## Arabidopsis thaliana ABCD1, ABC transporter D family member 1

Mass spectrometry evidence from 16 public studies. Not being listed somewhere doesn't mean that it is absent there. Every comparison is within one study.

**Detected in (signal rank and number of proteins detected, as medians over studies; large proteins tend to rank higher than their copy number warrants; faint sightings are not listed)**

- root — #1900 of 6600 (5 studies, 1300 to 3100)
- seed — #2500 of 7800 (1 study)
- shoot — #2700 of 6100 (2 studies, 2700 to 2800)
- cultured cells — #2100 of 3500 (1 study)
- seedling — #3100 of 5100 (4 studies, 1500 to 3600)

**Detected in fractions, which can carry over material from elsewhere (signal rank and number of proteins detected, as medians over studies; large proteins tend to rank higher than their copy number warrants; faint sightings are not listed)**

- root, plasma membrane — #860 of 4800 (1 study)
- seed, polysomes — #1400 of 5300 (1 study)

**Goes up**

- 12-day-old Arabidopsis thaliana seedlings | snap33-1 mutant vs wild type | 1.6× (n=3)

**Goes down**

- Arabidopsis thaliana plants | carbon starvation vs control with carbon, in atg5 knockout | 1.6× (n=4)

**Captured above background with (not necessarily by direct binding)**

- mRACE affinity purifications from seedlings of Arabidopsis thaliana | mRACE pull-down of MTF-labelled mitochondria vs wild-type negative control, seedlings | 2.1× (n=4)
- streptavidin pull-downs of biotinylated proteins from Arabidopsis thaliana seedlings | Turbo-FMT pull-down vs Turbo-YFP pull-down | 28× (n=3)